ROHU_036962 (60S ribosomal L4) in Labeo rohita [A0A498MG21]

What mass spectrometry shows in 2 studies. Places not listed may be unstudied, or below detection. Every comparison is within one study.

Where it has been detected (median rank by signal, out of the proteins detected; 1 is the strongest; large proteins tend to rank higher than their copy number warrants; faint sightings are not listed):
  intestine  no. 96 of 2000 (1 study)
  kidney  no. 140 of 820 (1 study)
  kidney (Labeo rohita with Edwardsiella tarda)  no. 140 of 660 (1 study)